== PC O-34:5 ==

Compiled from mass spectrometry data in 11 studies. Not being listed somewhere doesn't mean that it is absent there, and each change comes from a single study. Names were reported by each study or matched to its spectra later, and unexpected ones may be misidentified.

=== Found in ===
liver (Mus musculus): 2 studies
skeletal muscle (Danio rerio): 1 study
whole body (Haemonchus contortus): 1 study
HEK293 cells (Homo sapiens): 1 study
hepatocytes (Homo sapiens): 1 study
MIA PaCa-2 cells (Homo sapiens): 1 study
RCC4 cells (Homo sapiens): 1 study
feces (Mus musculus): 1 study
small intestine (Mus musculus): 1 study
epididymal adipose tissue (Mus musculus): 1 study
cerebral cortex (Mus musculus): 1 study
lung (Mus musculus): 1 study
white adipose tissue (Mus musculus): 1 study
liver tumor (Mus musculus): 1 study
mPDAC1 cells (Mus musculus): 1 study
pancreatic cancer cells (Mus musculus): 1 study

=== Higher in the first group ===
aged (112 weeks) vs young (8 weeks), in liver of male C57BL/6J mice: 1.9× (n=5)

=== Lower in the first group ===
lipid-depleted vs lipid-replete serum, in TIFM, in KrasG12D; Trp53-null mouse pancreatic ductal adenocarcinoma cells (mPDAC1) cultured in TIFM: 2× (n=3)